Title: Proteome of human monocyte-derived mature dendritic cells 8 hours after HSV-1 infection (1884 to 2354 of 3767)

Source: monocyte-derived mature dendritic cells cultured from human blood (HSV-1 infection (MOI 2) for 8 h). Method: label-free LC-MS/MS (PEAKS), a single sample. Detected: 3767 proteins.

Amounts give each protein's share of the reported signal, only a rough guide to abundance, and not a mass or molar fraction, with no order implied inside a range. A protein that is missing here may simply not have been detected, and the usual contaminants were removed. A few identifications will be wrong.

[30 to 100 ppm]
gene	protein_name	matched_species
A0A0B4J203	receptor protein-tyrosine kinase	Homo sapiens
ABCD1	ATP-binding cassette sub-family D member 1	Homo sapiens
ABCD3	ATP-binding cassette sub-family D member 3	Homo sapiens
ACBD3	Golgi resident protein GCP60	Homo sapiens
ACBD5	Acyl-CoA-binding domain-containing protein 5	Homo sapiens
ACTB	Actin, cytoplasmic 1	Homo sapiens
ACVRL1	Serine/threonine-protein kinase receptor	Homo sapiens
ADAM8	Disintegrin and metalloproteinase domain-containing protein 8	Homo sapiens
ADGRB2	Adhesion G protein-coupled receptor B2	Homo sapiens
ADO	2-aminoethanethiol dioxygenase	Homo sapiens
AFG3L2	Mitochondrial inner membrane m-AAA protease component AFG3L2	Homo sapiens
AGA	N(4)-(beta-N-acetylglucosaminyl)-L-asparaginase	Homo sapiens
AKT1	RAC-alpha serine/threonine-protein kinase	Homo sapiens
ALDH1B1	Aldehyde dehydrogenase X, mitochondrial	Homo sapiens
ALG1	Chitobiosyldiphosphodolichol beta-mannosyltransferase	Homo sapiens
ALG5	Dolichyl-phosphate beta-glucosyltransferase	Homo sapiens
ALOX5	Polyunsaturated fatty acid 5-lipoxygenase	Homo sapiens
APOBEC3C	DNA dC->dU-editing enzyme APOBEC-3C	Homo sapiens
ARF1	ADP-ribosylation factor 1	Homo sapiens
ARFGEF2	Brefeldin A-inhibited guanine nucleotide-exchange protein 2	Homo sapiens
ARHGAP30	Rho GTPase-activating protein 30	Homo sapiens
ARHGEF6	Rho guanine nucleotide exchange factor 6	Homo sapiens
ARPC5L	Actin-related protein 2/3 complex subunit 5-like protein	Homo sapiens
ASL	Argininosuccinate lyase	Homo sapiens
ASPH	Aspartyl/asparaginyl beta-hydroxylase	Homo sapiens
ATP11C	Phospholipid-transporting ATPase IG	Homo sapiens
ATP6AP1	V-type proton ATPase subunit S1	Homo sapiens
ATP6V0A1	V-type proton ATPase 116 kDa subunit a 1	Homo sapiens
AUH	Methylglutaconyl-CoA hydratase, mitochondrial	Homo sapiens
BABAM1	BRISC and BRCA1-A complex member 1	Homo sapiens
BCAT2	Branched-chain-amino-acid aminotransferase	Homo sapiens
BCKDK	Branched-chain alpha-ketoacid dehydrogenase kinase	Homo sapiens
BIN1	Myc box-dependent-interacting protein 1	Homo sapiens
BORCS6	BLOC-1-related complex subunit 6	Homo sapiens
BORCS7-ASMT	BORCS7-ASMT readthrough (NMD candidate)	Homo sapiens
BORCS8	BLOC-1-related complex subunit 8	Homo sapiens
C17orf62	Essential for reactive oxygen species protein	Homo sapiens
C3	Complement C3	Homo sapiens
C8orf82	UPF0598 protein C8orf82	Homo sapiens
CAB39	Calcium-binding protein 39	Homo sapiens
CAMK1	Calcium/calmodulin-dependent protein kinase type 1	Homo sapiens
CAMK1D	Calcium/calmodulin-dependent protein kinase type 1D	Homo sapiens
CCDC124	Coiled-coil domain-containing protein 124	Homo sapiens
CCDC22	Coiled-coil domain-containing protein 22	Homo sapiens
CD80	T-lymphocyte activation antigen CD80	Homo sapiens
CD83	CD83 antigen	Homo sapiens
CD84	SLAM family member 5	Homo sapiens
CD99	CD99 antigen	Homo sapiens
CDK2	Cyclin-dependent kinase 2	Homo sapiens
CHD4	Chromodomain-helicase-DNA-binding protein 4	Homo sapiens
CHID1	Chitinase domain-containing protein 1	Homo sapiens
CHMP4A	Charged multivesicular body protein 4a	Homo sapiens
CHTOP	Chromatin target of PRMT1 protein	Homo sapiens
CHUK	Inhibitor of nuclear factor kappa-B kinase subunit alpha	Homo sapiens
CISD1	CDGSH iron-sulfur domain-containing protein 1	Homo sapiens
CNBP	CCHC-type zinc finger nucleic acid binding protein	Homo sapiens
CNOT7	CCR4-NOT transcription complex subunit 7	Homo sapiens
CNP	2',3'-cyclic-nucleotide 3'-phosphodiesterase	Homo sapiens
COMMD2	COMM domain-containing protein 2	Homo sapiens
COMMD6	COMM domain-containing protein 6	Homo sapiens
COMMD9	COMM domain-containing protein 9	Homo sapiens
COPS7A	COP9 signalosome complex subunit 7a	Homo sapiens
CORO7	Coronin-7	Homo sapiens
CPSF7	Cleavage and polyadenylation specificity factor subunit 7	Homo sapiens
CRYBG1	Beta/gamma crystallin domain-containing protein 1	Homo sapiens
CRYZL1	Quinone oxidoreductase-like protein 1	Homo sapiens
CSTF2	Cleavage stimulation factor subunit 2	Homo sapiens
CTNND1	Catenin delta-1	Homo sapiens
CUL1	Cullin-1	Homo sapiens
CYFIP2	Cytoplasmic FMR1-interacting protein 2	Homo sapiens
DAD1	Dolichyl-diphosphooligosaccharide--protein glycosyltransferase subunit DAD1	Homo sapiens
DBR1	Lariat debranching enzyme	Homo sapiens
DCPS	m7GpppX diphosphatase	Homo sapiens
DENR	Density-regulated protein	Homo sapiens
DGKA	Diacylglycerol kinase alpha	Homo sapiens
DHRS4L1	Putative dehydrogenase/reductase SDR family member 4-like 1	Homo sapiens
DHRS9	Dehydrogenase/reductase SDR family member 9	Homo sapiens
DKC1	H/ACA ribonucleoprotein complex subunit DKC1	Homo sapiens
DNAJB12	DnaJ (Hsp40) homolog subfamily B member 12 isoform CRA_c	Homo sapiens
DNAJC2	DnaJ homolog subfamily C member 2	Homo sapiens
DNAJC5	DnaJ homolog subfamily C member 5	Homo sapiens
DNM1L	Dynamin-1-like protein	Homo sapiens
DOCK11	Dedicator of cytokinesis protein 11	Homo sapiens
DOP1B	Protein DOP1B	Homo sapiens
DTYMK	Thymidylate kinase	Homo sapiens
DYNLT3	Dynein light chain Tctex-type 3	Homo sapiens
DYSF	Dysferlin	Homo sapiens
EBI3	Interleukin-27 subunit beta	Homo sapiens
ECHDC1	Ethylmalonyl-CoA decarboxylase	Homo sapiens
EDF1	Endothelial differentiation-related factor 1	Homo sapiens
EIF2B1	Translation initiation factor eIF2B subunit alpha	Homo sapiens
EIF2B5	Translation initiation factor eIF2B subunit epsilon	Homo sapiens
ELMO2	Engulfment and cell motility protein 2	Homo sapiens
EMC1	ER membrane protein complex subunit 1	Homo sapiens
EML3	Echinoderm microtubule associated protein like 3 isoform CRA_e	Homo sapiens
ENDOG	Endonuclease G, mitochondrial	Homo sapiens
ENG	Endoglin	Homo sapiens
EPB41L3	Band 4.1-like protein 3	Homo sapiens
EPN1	Epsin-1	Homo sapiens
F8A1	40-kDa huntingtin-associated protein	Homo sapiens
FAH	Fumarylacetoacetase	Homo sapiens
FAM136A	Protein FAM136A	Homo sapiens
FBL	rRNA 2'-O-methyltransferase fibrillarin	Homo sapiens
FCGR2B	Low affinity immunoglobulin gamma Fc region receptor II-b	Homo sapiens
FGD2	FYVE, RhoGEF and PH domain-containing protein 2	Homo sapiens
FIP1L1	Pre-mRNA 3'-end-processing factor FIP1	Homo sapiens
GALNT7	N-acetylgalactosaminyltransferase 7	Homo sapiens
GBA1	Lysosomal acid glucosylceramidase	Homo sapiens
GBP2	Guanylate-binding protein 2	Homo sapiens
GCLM	Glutamate--cysteine ligase regulatory subunit	Homo sapiens
GIT2	ARF GTPase-activating protein GIT2	Homo sapiens
GLG1	Golgi apparatus protein 1	Homo sapiens
GLTP	Glycolipid transfer protein	Homo sapiens
GMFB	Glia maturation factor beta	Homo sapiens
GMPR2	GMP reductase	Homo sapiens
GMPS	GMP synthase [glutamine-hydrolyzing]	Homo sapiens
GOLGA3	Golgin subfamily A member 3	Homo sapiens
GOLGB1	Golgin subfamily B member 1	Homo sapiens
GOLPH3	Golgi phosphoprotein 3	Homo sapiens
GPD1L	Glycerol-3-phosphate dehydrogenase 1-like protein	Homo sapiens
GPT	Alanine aminotransferase 1	Homo sapiens
GSK3A	Glycogen synthase kinase-3 alpha	Homo sapiens
GUK1	Guanylate kinase	Homo sapiens
GYS1	Glycogen [starch] synthase, muscle	Homo sapiens
HDHD5	Haloacid dehalogenase-like hydrolase domain-containing 5	Homo sapiens
HEBP1	Heme-binding protein 1	Homo sapiens
HECTD1	E3 ubiquitin-protein ligase HECTD1	Homo sapiens
HEXB	Beta-hexosaminidase subunit beta	Homo sapiens
HIBCH	3-hydroxyisobutyryl-CoA hydrolase, mitochondrial	Homo sapiens
HINT3	Adenosine 5'-monophosphoramidase HINT3	Homo sapiens
HK1	Hexokinase-1	Homo sapiens
HOMER2	Homer protein homolog 2	Homo sapiens
HOOK3	Protein Hook homolog 3	Homo sapiens
HP1BP3	Heterochromatin protein 1-binding protein 3	Homo sapiens
HTT	Huntingtin	Homo sapiens
HUWE1	E3 ubiquitin-protein ligase HUWE1	Homo sapiens
IARS2	Isoleucine--tRNA ligase, mitochondrial	Homo sapiens
ICP22	Transcriptional regulator ICP22	Human herpesvirus 1
IFT25	Intraflagellar transport protein 25 homolog	Homo sapiens
IGSF8	Immunoglobulin superfamily member 8	Homo sapiens
IKBKB	Inhibitor of nuclear factor kappa-B kinase subunit beta	Homo sapiens
IPO9	Importin-9	Homo sapiens
KGD4	Alpha-ketoglutarate dehydrogenase component 4	Homo sapiens
KIAA0930	Uncharacterized protein KIAA0930	Homo sapiens
KIF2A	Kinesin-like protein KIF2A	Homo sapiens
KPNA3	Importin subunit alpha-4	Homo sapiens
KXD1	KxDL motif-containing protein 1	Homo sapiens
LARP1	La-related protein 1	Homo sapiens
LILRB1	Leukocyte immunoglobulin-like receptor subfamily B member 1	Homo sapiens
LIMA1	LIM domain and actin-binding protein 1	Homo sapiens
LMNA	Prelamin-A/C	Homo sapiens
LPCAT1	Lysophosphatidylcholine acyltransferase 1	Homo sapiens
LPCAT3	Lysophospholipid acyltransferase 5	Homo sapiens
LSM1	U6 snRNA-associated Sm-like protein LSm1	Homo sapiens
LSM2	U6 snRNA-associated Sm-like protein LSm2	Homo sapiens
LUC7L3	Cisplatin resistance-associated overexpressed protein isoform CRA_b	Homo sapiens
MAP2K4	Dual specificity mitogen-activated protein kinase kinase 4	Homo sapiens
MAP4	Microtubule-associated protein 4	Homo sapiens
MAP7D1	MAP7 domain-containing protein 1	Homo sapiens
MAPK13	Mitogen-activated protein kinase 13	Homo sapiens
MAPK8	Mitogen-activated protein kinase 8	Homo sapiens
MCMBP	Mini-chromosome maintenance complex-binding protein	Homo sapiens
METAP1	Methionine aminopeptidase 1	Homo sapiens
MGAT1	Alpha-1,3-mannosyl-glycoprotein 2-beta-N-acetylglucosaminyltransferase	Homo sapiens
MIEN1	Migration and invasion enhancer 1	Homo sapiens
MROH1	Maestro heat-like repeat-containing protein family member 1	Homo sapiens
MRPL48	Large ribosomal subunit protein mL48	Homo sapiens
MRPL49	Large ribosomal subunit protein mL49	Homo sapiens
MRPL50	Large ribosomal subunit protein mL50	Homo sapiens
MRPS35	Small ribosomal subunit protein mS35	Homo sapiens
MTREX	Exosome RNA helicase MTR4	Homo sapiens
MVB12A	Multivesicular body subunit 12A	Homo sapiens
MYG1	MYG1 exonuclease	Homo sapiens
MYOF	Myoferlin	Homo sapiens
NAA50	N-alpha-acetyltransferase 50	Homo sapiens
NCBP2	Nuclear cap-binding protein subunit 2	Homo sapiens
NCF1	Neutrophil cytosol factor 1	Homo sapiens
NCOA3	Nuclear receptor coactivator 3	Homo sapiens
NDRG3	Protein NDRG3	Homo sapiens
NDUFA13	NADH dehydrogenase [ubiquinone] 1 alpha subcomplex subunit 13	Homo sapiens
NDUFA2	NADH dehydrogenase [ubiquinone] 1 alpha subcomplex subunit 2	Homo sapiens
NDUFB11	NADH dehydrogenase [ubiquinone] 1 beta subcomplex subunit 11, mitochondrial	Homo sapiens
NDUFB3	NADH dehydrogenase [ubiquinone] 1 beta subcomplex subunit 3	Homo sapiens
NDUFB8	NADH dehydrogenase [ubiquinone] 1 beta subcomplex subunit 8, mitochondrial	Homo sapiens
NDUFS4	NADH dehydrogenase [ubiquinone] iron-sulfur protein 4, mitochondrial	Homo sapiens
NEFH	Neurofilament heavy polypeptide	Homo sapiens
NEK6	Serine/threonine-protein kinase Nek6	Homo sapiens
NIF3L1	NIF3-like protein 1	Homo sapiens
NIPSNAP1	Protein NipSnap homolog 1	Homo sapiens
NIT1	Deaminated glutathione amidase	Homo sapiens
NOP58	Nucleolar protein 58	Homo sapiens
NR3C1	Glucocorticoid receptor	Homo sapiens
NRAS	GTPase NRas	Homo sapiens
NUCB2	Nucleobindin 2 isoform CRA_b	Homo sapiens
NUDT3	Diphosphoinositol polyphosphate phosphohydrolase 1	Homo sapiens
NUMA1	Nuclear mitotic apparatus protein 1	Homo sapiens
NUP155	Nuclear pore complex protein Nup155	Homo sapiens
NUP210	Nuclear pore membrane glycoprotein 210	Homo sapiens
OS9	Protein OS-9	Homo sapiens
PAPSS1	Bifunctional 3'-phosphoadenosine 5'-phosphosulfate synthase 1	Homo sapiens
PCNA	Proliferating cell nuclear antigen	Homo sapiens
PDPR	Pyruvate dehydrogenase phosphatase regulatory subunit, mitochondrial	Homo sapiens
PGM3	Phosphoacetylglucosamine mutase	Homo sapiens
PHF5A	PHD finger-like domain-containing protein 5A	Homo sapiens
PITRM1	Presequence protease, mitochondrial	Homo sapiens
PLBD2	Putative phospholipase B-like 2	Homo sapiens
PLCB3	1-phosphatidylinositol 4,5-bisphosphate phosphodiesterase beta-3	Homo sapiens
PLOD1	Procollagen-lysine,2-oxoglutarate 5-dioxygenase 1	Homo sapiens
PLSCR1	Phospholipid scramblase	Homo sapiens
PNN	Pinin	Homo sapiens
POFUT1	GDP-fucose protein O-fucosyltransferase 1	Homo sapiens
POLR2B	DNA-directed RNA polymerase subunit beta	Homo sapiens
POLR2C	DNA-directed RNA polymerase II subunit RPB3	Homo sapiens
PON2	Serum paraoxonase/arylesterase 2	Homo sapiens
POTEJ	POTE ankyrin domain family member J	Homo sapiens
PPP1R21	Protein phosphatase 1 regulatory subunit 21	Homo sapiens
PPP2R2A	Serine/threonine-protein phosphatase 2A 55 kDa regulatory subunit B alpha isoform	Homo sapiens
PPP2R5C	Serine/threonine-protein phosphatase 2A 56 kDa regulatory subunit gamma isoform	Homo sapiens
PPP2R5D	Serine/threonine-protein phosphatase 2A 56 kDa regulatory subunit delta isoform	Homo sapiens
PPP3CA	Protein phosphatase 3 catalytic subunit alpha	Homo sapiens
PPP3R1	Calcineurin subunit B type 1	Homo sapiens
PRKAR2B	cAMP-dependent protein kinase type II-beta regulatory subunit	Homo sapiens
PRKCA	Protein kinase C alpha type	Homo sapiens
PRKDC	DNA-dependent protein kinase catalytic subunit	Homo sapiens
PRKRA	Interferon-inducible double-stranded RNA-dependent protein kinase activator A	Homo sapiens
PRMT5	Protein arginine N-methyltransferase 5	Homo sapiens
PRPS1	Ribose-phosphate pyrophosphokinase 1	Homo sapiens
PRPSAP1	Phosphoribosyl pyrophosphate synthase-associated protein 1	Homo sapiens
PRPSAP2	Phosphoribosyl pyrophosphate synthase-associated protein 2	Homo sapiens
PRRC2C	Protein PRRC2C	Homo sapiens
PSMD7	26S proteasome non-ATPase regulatory subunit 7	Homo sapiens
PSME3	Proteasome activator complex subunit 3	Homo sapiens
PSMG1	Proteasome assembly chaperone 1	Homo sapiens
PTGR1	Prostaglandin reductase 1	Homo sapiens
PTPN2	Tyrosine-protein phosphatase non-receptor type	Homo sapiens
PTPN7	Tyrosine-protein phosphatase non-receptor type 7	Homo sapiens
PTPN9	Tyrosine-protein phosphatase non-receptor type 9	Homo sapiens
PTRH2	Peptidyl-tRNA hydrolase 2 mitochondrial	Homo sapiens
PUF60	Poly(U)-binding-splicing factor PUF60	Homo sapiens
PURA	Transcriptional activator protein Pur-alpha	Homo sapiens
PURB	Transcriptional regulator protein Pur-beta	Homo sapiens
PWP1	Periodic tryptophan protein 1 homolog	Homo sapiens
RAB30	Ras-related protein Rab-30	Homo sapiens
RAB34	Ras-related protein Rab-34	Homo sapiens
RAB35	Ras-related protein Rab-35	Homo sapiens
RABEP1	Rab GTPase-binding effector protein 1	Homo sapiens
RABGAP1	Rab GTPase-activating protein 1	Homo sapiens
RABL6	Rab-like protein 6	Homo sapiens
RAE1	mRNA export factor	Homo sapiens
RANBP3	Ran-binding protein 3	Homo sapiens
RAP2A	Ras-related protein Rap-2a	Homo sapiens
RAPH1	Ras-associated and pleckstrin homology domains-containing protein 1	Homo sapiens
RASA2	Ras GTPase-activating protein 2	Homo sapiens
RAVER1	Ribonucleoprotein PTB-binding 1	Homo sapiens
RCC1	Regulator of chromosome condensation	Homo sapiens
RCN2	Reticulocalbin-2	Homo sapiens
RER1	Protein RER1	Homo sapiens
RETREG3	Reticulophagy regulator 3	Homo sapiens
RETSAT	All-trans-retinol 13,14-reductase	Homo sapiens
RHOT1	Mitochondrial Rho GTPase	Homo sapiens
RIC8A	Chaperone Ric-8A	Homo sapiens
RIPK1	Receptor-interacting serine/threonine-protein kinase 1	Homo sapiens
RIPK3	Receptor-interacting serine/threonine-protein kinase 3	Homo sapiens
RNF114	E3 ubiquitin-protein ligase RNF114	Homo sapiens
RPL31	Large ribosomal subunit protein eL31	Homo sapiens
RPL35A	Large ribosomal subunit protein eL33	Homo sapiens
RPS29	Small ribosomal subunit protein uS14	Homo sapiens
RRAS	Ras-related protein R-Ras	Homo sapiens
RSL1D1	Ribosomal L1 domain-containing protein 1	Homo sapiens
RTN4	Reticulon	Homo sapiens
SAFB	Scaffold attachment factor B1	Homo sapiens
SART1	U4/U6.U5 tri-snRNP-associated protein 1	Homo sapiens
SART3	Spliceosome associated factor 3, U4/U6 recycling protein	Homo sapiens
SCRN2	Secernin-2	Homo sapiens
SDSL	Serine dehydratase-like	Homo sapiens
SEC16A	Protein transport protein Sec16A	Homo sapiens
SEC23IP	SEC23-interacting protein	Homo sapiens
SEC24A	Protein transport protein Sec24A	Homo sapiens
SEC63	Translocation protein SEC63 homolog	Homo sapiens
SELENOT	Selenoprotein T	Homo sapiens
SERINC1	Serine incorporator 1	Homo sapiens
SETD3	Actin-histidine N-methyltransferase	Homo sapiens
SF3A2	Splicing factor 3A subunit 2	Homo sapiens
SF3B5	Splicing factor 3B subunit 5	Homo sapiens
SGTB	Small glutamine-rich tetratricopeptide repeat-containing protein beta	Homo sapiens
SH3GLB1	Endophilin-B1	Homo sapiens
SIGLEC7	Sialic acid-binding Ig-like lectin 7	Homo sapiens
SIPA1L1	Signal-induced proliferation-associated 1-like protein 1	Homo sapiens
SIRT2	NAD-dependent protein deacetylase sirtuin-2	Homo sapiens
SLC25A13	Electrogenic aspartate/glutamate antiporter SLC25A13, mitochondrial	Homo sapiens
SLC25A40	Mitochondrial glutathione transporter SLC25A40	Homo sapiens
SLC30A7	Zinc transporter 7	Homo sapiens
SLC5A6	Sodium-dependent multivitamin transporter	Homo sapiens
SLTM	SAFB-like transcription modulator	Homo sapiens
SMARCB1	SWI/SNF-related matrix-associated actin-dependent regulator of chromatin subfamily B member 1	Homo sapiens
SMARCD2	SWI/SNF-related matrix-associated actin-dependent regulator of chromatin subfamily D member 2	Homo sapiens
SMARCE1	SWI/SNF-related matrix-associated actin-dependent regulator of chromatin subfamily E member 1	Homo sapiens
SNAP23	Synaptosomal-associated protein 23	Homo sapiens
SNF8	Vacuolar-sorting protein SNF8	Homo sapiens
SNRPF	Small nuclear ribonucleoprotein F	Homo sapiens
SON	Protein SON	Homo sapiens
SORT1	Sortilin	Homo sapiens
SPART	Spartin	Homo sapiens
SPECC1	Cytospin-B	Homo sapiens
SRP54	Signal recognition particle subunit SRP54	Homo sapiens
SSH1	Protein phosphatase Slingshot homolog 1	Homo sapiens
STAM	Signal transducing adapter molecule 1	Homo sapiens
STAT5B	Signal transducer and activator of transcription 5B	Homo sapiens
STIM1	Stromal interaction molecule 1	Homo sapiens
STRN	Striatin	Homo sapiens
TACC1	Transforming acidic coiled-coil-containing protein 1	Homo sapiens
TACO1	Translational activator of cytochrome c oxidase 1	Homo sapiens
TANK	TRAF family member-associated NF-kappa-B activator	Homo sapiens
TBC1D4	TBC1 domain family member 4	Homo sapiens
TBK1	Serine/threonine-protein kinase TBK1	Homo sapiens
TCEA1	Transcription elongation factor A protein 1	Homo sapiens
TDRD7	Tudor domain-containing protein 7	Homo sapiens
TEX264	Testis-expressed protein 264	Homo sapiens
TIA1	Nucleolysin TIA-1 isoform p40	Homo sapiens
TIMM44	Mitochondrial import inner membrane translocase subunit TIM44	Homo sapiens
TMED4	Transmembrane emp24 domain-containing protein 4	Homo sapiens
TMEM214	Transmembrane protein 214	Homo sapiens
TMEM222	Transmembrane protein 222	Homo sapiens
TMPIT	Transmembrane protein 120A	Homo sapiens
TMX4	Thioredoxin-related transmembrane protein 4	Homo sapiens
TNFAIP8L2	Tumor necrosis factor alpha-induced protein 8-like protein 2	Homo sapiens
TNIP1	TNFAIP3-interacting protein 1	Homo sapiens
TNKS1BP1	182 kDa tankyrase-1-binding protein	Homo sapiens
TNPO3	Transportin-3	Homo sapiens
TOMM40	Mitochondrial import receptor subunit TOM40 homolog	Homo sapiens
TOR1A	Torsin-1A	Homo sapiens
TP53I11	Tumor protein p53-inducible protein 11	Homo sapiens
TRAF2	TNF receptor-associated factor 2	Homo sapiens
TRAFD1	TRAF-type zinc finger domain-containing protein 1	Homo sapiens
TRAPPC8	Trafficking protein particle complex subunit 8	Homo sapiens
TRIM21	E3 ubiquitin-protein ligase TRIM21	Homo sapiens
TRIP12	E3 ubiquitin-protein ligase TRIP12	Homo sapiens
TRX1	Triplex capsid protein 1	Human herpesvirus 1
TSC22D4	TSC22 domain family protein 4	Homo sapiens
TST	Thiosulfate sulfurtransferase	Homo sapiens
TTC39B	Tetratricopeptide repeat protein 39B	Homo sapiens
TWF1	Twinfilin-1	Homo sapiens
TXLNA	Alpha-taxilin	Homo sapiens
U2SURP	U2 snRNP-associated SURP motif-containing protein	Homo sapiens
UBA5	Ubiquitin-like modifier-activating enzyme 5	Homo sapiens
UBASH3B	Ubiquitin-associated and SH3 domain-containing protein B	Homo sapiens
UBE2F	NEDD8-conjugating enzyme UBE2F	Homo sapiens
UBE2G2	Ubiquitin-conjugating enzyme E2 G2	Homo sapiens
UBE2V2	Ubiquitin-conjugating enzyme E2 variant 2	Homo sapiens
UBE3A	Ubiquitin-protein ligase E3A	Homo sapiens
UBFD1	Ubiquitin domain-containing protein UBFD1	Homo sapiens
UBXN4	UBX domain-containing protein 4	Homo sapiens
UL13	Serine/threonine-protein kinase UL13	Human herpesvirus 1
UL30	DNA polymerase catalytic subunit	Human herpesvirus 1
UL45	Envelope protein UL45	Human herpesvirus 1
UL56	Protein UL56	Human herpesvirus 1
UMPS	Uridine 5'-monophosphate synthase	Homo sapiens
UNC45A	Protein unc-45 homolog A	Homo sapiens
US11	Accessory factor US11	Human herpesvirus 1
US2	Protein US2	Human herpesvirus 1
USP12	Ubiquitin carboxyl-terminal hydrolase 12	Homo sapiens
USP39	U4/U6.U5 tri-snRNP-associated protein 2	Homo sapiens
USP4	Ubiquitin carboxyl-terminal hydrolase 4	Homo sapiens
VAV1	Proto-oncogene vav	Homo sapiens
VDAC1	Non-selective voltage-gated ion channel VDAC1	Homo sapiens
VKORC1L1	Vitamin K epoxide reductase complex subunit 1-like protein 1	Homo sapiens
VPS13C	Intermembrane lipid transfer protein VPS13C	Homo sapiens
VPS18	Vacuolar protein sorting-associated protein 18 homolog	Homo sapiens
VPS26C	Vacuolar protein sorting-associated protein 26C	Homo sapiens
VPS33B	Vacuolar protein sorting-associated protein 33B	Homo sapiens
VPS39	Vam6/Vps39-like protein	Homo sapiens
VPS45	Vacuolar protein sorting-associated protein 45	Homo sapiens
VPS51	Vacuolar protein sorting-associated protein 51 homolog	Homo sapiens
VTI1B	Vesicle transport through interaction with t-SNAREs homolog 1B	Homo sapiens
WBP2	WW domain-binding protein 2	Homo sapiens
WDR26	WD repeat-containing protein 26	Homo sapiens
WDR37	WD repeat-containing protein 37	Homo sapiens
WDR77	Methylosome protein WDR77	Homo sapiens
XXYLT1	Xyloside xylosyltransferase 1	Homo sapiens
YBX3	Y-box-binding protein 3	Homo sapiens
ZC3H18	Zinc finger CCCH domain-containing protein 18	Homo sapiens
ZFPL1	Zinc finger protein-like 1	Homo sapiens
ZFYVE26	Zinc finger FYVE domain-containing protein 26	Homo sapiens
ZNF706	Zinc finger protein 706	Homo sapiens
ZPR1	Zinc finger protein ZPR1	Homo sapiens

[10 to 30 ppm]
gene_name	description
ABR	Active breakpoint cluster region-related protein
ADD1	Alpha-adducin
ADPRS	ADP-ribosylhydrolase ARH3
ALAD	Delta-aminolevulinic acid dehydratase
APAF1	Apoptotic protease-activating factor 1
APOL2	Apolipoprotein L2
ARF3	ADP-ribosylation factor 3
ARFGEF1	Brefeldin A-inhibited guanine nucleotide-exchange protein 1
ARMT1	Damage-control phosphatase ARMT1
ATE1	Arginyl-tRNA--protein transferase 1
ATP2C1	Calcium-transporting ATPase type 2C member 1
BCL10	B-cell lymphoma/leukemia 10
BCL2L11	Bcl-2-like protein 11
C1orf167	Uncharacterized protein C1orf167
C6orf106	Inflammation and lipid regulator with UBA-like and NBR1-like domains
CBX5	Chromobox protein homolog 5
CD2AP	CD2-associated protein
CIAO2B	Cytosolic iron-sulfur assembly component 2B
CIRBP	Cold-inducible RNA-binding protein
CNOT9	CCR4-NOT transcription complex subunit 9
CRLF3	Cytokine receptor-like factor 3
CTPS1	CTP synthase 1
CYTIP	Cytohesin-interacting protein
DENND4B	DENN domain-containing protein 4B
DIS3	Exosome complex exonuclease RRP44
DOCK5	Dedicator of cytokinesis protein 5
EHHADH	Peroxisomal bifunctional enzyme
ELMOD2	ELMO domain-containing protein 2
FAM114A2	Protein FAM114A2
FAM210A	Protein FAM210A
FBXO30	F-box only protein 30
FXR2	RNA-binding protein FXR2
GALNT2	Polypeptide N-acetylgalactosaminyltransferase 2
GLB1	Beta-galactosidase
GLRX5	Glutaredoxin-related protein 5, mitochondrial
GLUL	Glutamine synthetase
GOLT1B	Vesicle transport protein GOT1B
HCCS	Holocytochrome c-type synthase
HGS	Hepatocyte growth factor-regulated tyrosine kinase substrate
HS2ST1	Heparan sulfate 2-O-sulfotransferase 1
ITPA	Inosine triphosphate pyrophosphatase
MAIP1	m-AAA protease-interacting protein 1, mitochondrial
MAN2A1	Alpha-mannosidase 2
MGST3	Glutathione S-transferase 3, mitochondrial
MRPL46	Large ribosomal subunit protein mL46
MRPS22	Small ribosomal subunit protein mS22
MT-ND1	NADH-ubiquinone oxidoreductase chain 1
MTHFS	5-formyltetrahydrofolate cyclo-ligase
NAP1L4	Nucleosome assembly protein 1-like 4
NDUFA10	NADH dehydrogenase [ubiquinone] 1 alpha subcomplex subunit 10 mitochondrial
NDUFB4	NADH dehydrogenase [ubiquinone] 1 beta subcomplex subunit 4
NUP160	Nuclear pore complex protein Nup160
NUP98	Nuclear pore complex protein Nup98-Nup96
PARVB	Beta-parvin
PBXIP1	Pre-B-cell leukemia transcription factor-interacting protein 1
PCNP	PEST proteolytic signal-containing nuclear protein
PEX14	Peroxisomal membrane protein PEX14
PIK3CA	Phosphatidylinositol 4,5-bisphosphate 3-kinase catalytic subunit alpha isoform
PIK3CG	Phosphatidylinositol 4,5-bisphosphate 3-kinase catalytic subunit gamma isoform
PIN4	Peptidyl-prolyl cis-trans isomerase NIMA-interacting 4
PIP4K2C	Phosphatidylinositol 5-phosphate 4-kinase type-2 gamma
PNKD	Probable thioesterase PNKD
PPIL1	Peptidyl-prolyl cis-trans isomerase-like 1
PRAM1	PML-RARA-regulated adapter molecule 1
RBM4	RNA-binding protein 4
RHOT2	Mitochondrial Rho GTPase 2
RIN3	Ras and Rab interactor 3
RIT1	GTP-binding protein Rit1
RMDN1	Regulator of microtubule dynamics protein 1
RPA1	Replication protein A 70 kDa DNA-binding subunit
RPRD2	Regulation of nuclear pre-mRNA domain-containing protein 2
SEH1L	Nucleoporin SEH1
SGSH	N-sulphoglucosamine sulphohydrolase
SH2B3	SH2B adapter protein 3
SLC39A11	Zinc transporter ZIP11
SMARCA5	SWI/SNF-related matrix-associated actin-dependent regulator of chromatin subfamily A member 5
SORD	Sorbitol dehydrogenase
SPTB	Spectrin beta chain, erythrocytic
STK38	Serine/threonine-protein kinase 38
SUMO1	Small ubiquitin-related modifier 1
SUPT5H	Transcription elongation factor SPT5
SYMPK	Symplekin
TRABD	TraB domain-containing protein
TRAPPC12	Trafficking protein particle complex subunit 12
UQCC2	Ubiquinol-cytochrome c reductase complex assembly factor 2
WNK1	Serine/threonine-protein kinase WNK1